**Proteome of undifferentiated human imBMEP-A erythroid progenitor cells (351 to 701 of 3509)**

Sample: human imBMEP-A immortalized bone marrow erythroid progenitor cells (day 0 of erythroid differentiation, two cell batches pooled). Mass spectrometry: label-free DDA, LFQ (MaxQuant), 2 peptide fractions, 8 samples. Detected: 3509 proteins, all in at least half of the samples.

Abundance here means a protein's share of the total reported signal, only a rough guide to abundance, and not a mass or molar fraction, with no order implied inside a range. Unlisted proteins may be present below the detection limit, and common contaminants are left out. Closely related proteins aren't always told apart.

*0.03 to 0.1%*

| Gene name | Accession |
| --- | --- |
| ABCB10 | Q9NRK6 |
| ABCE1 | P61221 |
| ACADM | P11310 |
| ACAT1 | P24752 |
| ACAT2 | Q9BWD1 |
| ACO2 | Q99798 |
| ACOT13 | Q9NPJ3 |
| ACP1 | P24666 |
| ACTL8 | Q9H568 |
| ACTR2 | P61160 |
| ADH5 | P11766 |
| ADK | P55263 |
| AIMP2 | Q13155 |
| AKR1C3 | P42330 |
| ALDH1B1 | P30837 |
| ANP32B | Q92688 |
| APEH | P13798 |
| APEX1 | P27695 |
| API5 | Q9BZZ5 |
| ARF1/ARF3 | P84077 |
| ARHGDIA | P52565 |
| ATAD3A | Q9NVI7 |
| ATP5F1C | P36542 |
| ATP5ME | P56385 |
| ATP5MG | O75964 |
| ATP5PB | P24539 |
| ATP5PO | P48047 |
| BLVRA | P53004 |
| BOP1 | Q14137 |
| BSG | P35613 |
| BZW2 | Q9Y6E2 |
| CA2 | P00918 |
| CAD | P27708 |
| CAPZB | P47756 |
| CARM1 | Q86X55 |
| CDC42BPA | Q5VT25 |
| CDK1 | P06493 |
| CDV3 | Q9UKY7 |
| CHCHD2/CHCHD2P9 | Q9Y6H1 |
| CHCHD3 | Q9NX63 |
| COASY | Q13057 |
| COPS2 | P61201 |
| COX6C | P09669 |
| CPSF6 | Q16630 |
| CTBP2 | P56545 |
| CUL1 | Q13616 |
| CYC1 | P08574 |
| DDB1 | Q16531 |
| DDI2 | Q5TDH0 |
| DDX18 | Q9NVP1 |
| DDX21 | Q9NR30 |
| DDX3X | O00571 |
| DEK | P35659 |
| DHX15 | O43143 |
| DIABLO | Q9NR28 |
| DLST | P36957 |
| DNAJC9 | Q8WXX5 |
| DYNC1H1 | Q14204 |
| DYNLL1 | P63167 |
| ECH1 | Q13011 |
| ECHS1 | P30084 |
| EEF1E1 | O43324 |
| EFTUD2 | Q15029 |
| EIF1 | P41567 |
| EIF2S2 | P20042 |
| EIF3C/EIF3CL | Q99613 |
| EIF3D | O15371 |
| EIF3E | P60228 |
| EIF3F | O00303 |
| EIF3H | O15372 |
| EIF3I | Q13347 |
| EIF3L | Q9Y262 |
| EIF3M | Q7L2H7 |
| EIF4E | P06730 |
| EIF6 | P56537 |
| EPRS1 | P07814 |
| ERP29 | P30040 |
| ESD | P10768 |
| ETF1 | P62495 |
| ETFA | P13804 |
| EZR | P15311 |
| FAM162A | Q96A26 |
| FARSA | Q9Y285 |
| FARSB | Q9NSD9 |
| FEN1 | P39748 |
| FIS1 | Q9Y3D6 |
| FKBP3 | Q00688 |
| FKBP5 | Q13451 |
| FUBP1 | Q96AE4 |
| FUBP3 | Q96I24 |
| GABARAPL2 | P60520 |
| GALNT2 | Q10471 |
| GCN1 | Q92616 |
| GLOD4 | Q9HC38 |
| GNB2 | P62879 |
| GNL3 | Q9BVP2 |
| GOT1 | P17174 |
| GSR | P00390 |
| GTPBP4 | Q9BZE4 |
| GUK1 | Q16774 |
| H3-7 | Q5TEC6 |
| HADHB | P55084 |
| HCFC1 | A6NEM2 |
| HEMGN | Q9BXL5 |
| HMGCS1 | Q01581 |
| HNRNPH3 | P31942 |
| HSPA4L | O95757 |
| IDH1 | O75874 |
| IDH2 | P48735 |
| ILF3 | Q12906 |
| IPO4 | Q8TEX9 |
| IPO5 | O00410 |
| IREB2 | P48200 |
| IVD | P26440 |
| JPT1 | Q9UK76 |
| KARS1 | Q15046 |
| KHDRBS1 | Q07666 |
| KIF21A | Q7Z4S6 |
| KPNA4 | O00629 |
| LAMP1 | P11279 |
| LAP3 | P28838 |
| LASP1 | Q14847 |
| LMNB1 | P20700 |
| LONP1 | P36776 |
| LRRC59 | Q96AG4 |
| LUC7L | Q9NQ29 |
| LUC7L3 | O95232 |
| MAP1LC3B/MAP1LC3B2/MAP1LC3A | Q9GZQ8 |
| MAPRE1 | Q15691 |
| MAT2A | P31153 |
| MATR3 | P43243 |
| MCM2 | P49736 |
| MCM3 | P25205 |
| MCM4 | P33991 |
| MCM5 | P33992 |
| MCM6 | Q14566 |
| MCM7 | P33993 |
| METAP1 | P53582 |
| MGST3 | O14880 |
| MIX23 | Q4VC31 |
| MRTO4 | Q9UKD2 |
| MSH2 | P43246 |
| MT-CO2 | P00403 |
| MT1E | P04732 |
| MTHFD1L | Q6UB35 |
| MYBBP1A | Q9BQG0 |
| MYL12A/MYL12B/MYL9 | P19105 |
| NACA | Q13765 |
| NAMPT | P43490 |
| NANS | Q9NR45 |
| NAP1L4 | Q99733 |
| NDUFA8 | P51970 |
| NDUFS2 | O75306 |
| NDUFS7 | O75251 |
| NNT | Q13423 |
| NOL7 | Q9UMY1 |
| NOP10 | Q9NPE3 |
| NOP58 | Q9Y2X3 |
| NUCKS1 | Q9H1E3 |
| NUDT21 | O43809 |
| NUTF2 | P61970 |
| OXSR1 | O95747 |
| PAFAH1B1 | P43034 |
| PARK7 | Q99497 |
| PARP1 | P09874 |
| PCNA | P12004 |
| PCNP | Q8WW12 |
| PDCD4 | Q53EL6 |
| PDHA1 | P08559 |
| PDHB | P11177 |
| PDIA4 | P13667 |
| PDIA6 | Q15084 |
| PEPD | P12955 |
| PES1 | O00541 |
| PFAS | O15067 |
| PHF5A | Q7RTV0 |
| PICALM | Q13492 |
| POLA1 | P09884 |
| PPA2 | Q9H2U2 |
| PPAT | Q06203 |
| PPIB | P23284 |
| PPIL1 | Q9Y3C6 |
| PPOX | P50336 |
| PPP2CB | P62714 |
| PPP2R1A | P30153 |
| PRMT1 | Q99873 |
| PRMT5 | O14744 |
| PRPF40A | O75400 |
| PRRC1 | Q96M27 |
| PSMA2 | P25787 |
| PSMA5 | P28066 |
| PSMA7 | O14818 |
| PSMB3 | P49720 |
| PSMB4 | P28070 |
| PSMB6 | P28072 |
| PSMB7 | Q99436 |
| PSMC1 | P62191 |
| PSMC5 | P62195 |
| PSMC6 | P62333 |
| PSMD1 | Q99460 |
| PSMD11 | O00231 |
| PSMD13 | Q9UNM6 |
| PSMD14 | O00487 |
| PSMD3 | O43242 |
| PSMD8 | P48556 |
| PSMF1 | Q92530 |
| PSPH | P78330 |
| PUF60 | Q9UHX1 |
| PWP1 | Q13610 |
| QDPR | P09417 |
| RAB6B | Q9NRW1 |
| RAB7A | P51149 |
| RALY | Q9UKM9 |
| RBM14 | Q96PK6 |
| RBM8A | Q9Y5S9 |
| RCC1 | P18754 |
| RCC2 | Q9P258 |
| RNF114 | Q9Y508 |
| RNMT | O43148 |
| RO60 | P10155 |
| RPA1 | P27694 |
| RPA2 | P15927 |
| RPIA | P49247 |
| RPS10/RPS10P5 | P46783 |
| RPS21 | P63220 |
| RPS29 | P62273 |
| RPS4Y1 | P22090 |
| RRP15 | Q9Y3B9 |
| RRP9 | O43818 |
| RRS1 | Q15050 |
| RTCB | Q9Y3I0 |
| RTN4 | Q9NQC3 |
| SAFB | Q15424 |
| SAMM50 | Q9Y512 |
| SARS1 | P49591 |
| SBDS | Q9Y3A5 |
| SDHA | P31040 |
| SEC13 | P55735 |
| SEPTIN2 | Q15019 |
| SEPTIN7 | Q16181 |
| SF1 | Q15637 |
| SF3A1 | Q15459 |
| SF3A3 | Q12874 |
| SF3B2 | Q13435 |
| SF3B3 | Q15393 |
| SLC25A13 | Q9UJS0 |
| SLC29A1 | Q99808 |
| SLC2A1 | P11166 |
| SLC4A1 | P02730 |
| SND1 | Q7KZF4 |
| SNRNP70 | P08621 |
| SNRPA | P09012 |
| SNRPA1 | P09661 |
| SNRPD1 | P62314 |
| SNRPE | P62304 |
| SNRPG/SNRPGP15 | P62308 |
| SNU13 | P55769 |
| SNX3 | O60493 |
| SPTB | P11277 |
| SRI | P30626 |
| SRM | P19623 |
| SRP14 | P37108 |
| SRP9 | P49458 |
| SRPK1 | Q96SB4 |
| SRRM2 | Q9UQ35 |
| SRSF1 | Q07955 |
| SRSF11 | Q05519 |
| SRSF9 | Q13242 |
| SSRP1 | Q08945 |
| STMN1 | P16949 |
| STOM | P27105 |
| STRAP | Q9Y3F4 |
| SUB1 | P53999 |
| SUCLG1 | P53597 |
| TCERG1 | O14776 |
| THRAP3 | Q9Y2W1 |
| TJP2 | Q9UDY2 |
| TMA7 | Q9Y2S6 |
| TNPO1 | Q92973 |
| TOMM20 | Q15388 |
| TPD52L2 | O43399 |
| TPR | P12270 |
| TSN | Q15631 |
| TTLL12 | Q14166 |
| TUBB6 | Q9BUF5 |
| TXNL1 | O43396 |
| TXNRD1 | Q16881 |
| U2AF1/U2AF1L4 | Q01081 |
| UBE2D3/UBE2D2 | P61077 |
| UQCRB | P14927 |
| UQCRC2 | P22695 |
| USP14 | P54578 |
| USP15 | Q9Y4E8 |
| USP7 | Q93009 |
| VARS1 | P26640 |
| VDAC3 | Q9Y277 |
| VIL1 | P09327 |
| VPS29 | Q9UBQ0 |
| VTA1 | Q9NP79 |
| WDHD1 | O75717 |
| WDR1 | O75083 |
| XRCC6 | P12956 |
| YARS1 | P54577 |
| YBX3 | P16989 |
| ZNF207 | O43670 |

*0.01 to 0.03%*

| Gene | Accession |
| --- | --- |
| ACO1 | P21399 |
| ATP6V1A | P38606 |
| BCLAF1 | Q9NYF8 |
| CALR | P27797 |
| CAND1 | Q86VP6 |
| CANX | P27824 |
| CAPZA1 | P52907 |
| CARMIL1 | Q5VZK9 |
| CROCC | Q5TZA2 |
| DDX17 | Q92841 |
| DDX54 | Q8TDD1 |
| DKC1 | O60832 |
| DNAJA2 | O60884 |
| DNTTIP2 | Q5QJE6 |
| EBNA1BP2 | Q99848 |
| FAM98B | Q52LJ0 |
| GANAB | Q14697 |
| GCFC2 | P16383 |
| GLO1 | Q04760 |
| GLS | O94925 |
| HARS1 | P12081 |
| HDDC3 | Q8N4P3 |
| LSM7 | Q9UK45 |
| NAXE | Q8NCW5 |
| NDUFB11 | Q9NX14 |
| NOP56 | O00567 |
| NUP98 | P52948 |
| OTUB1 | Q96FW1 |
| PLAA | Q9Y263 |
| POLR2E | P19388 |
| PQBP1 | O60828 |
| PRPF8 | Q6P2Q9 |
| PSMD2 | Q13200 |
| PSMD6 | Q15008 |
| PSMD7 | P51665 |
| RANGAP1 | P46060 |
| RBM25 | P49756 |
| SCO1 | O75880 |
| SLIRP | Q9GZT3 |
| SNX6 | Q9UNH7 |
| SRRT | Q9BXP5 |
| TARDBP | Q13148 |
| TOMM40 | O96008 |
| TRMT10C | Q7L0Y3 |
| UBE2M | P61081 |
| WDR77 | Q9BQA1 |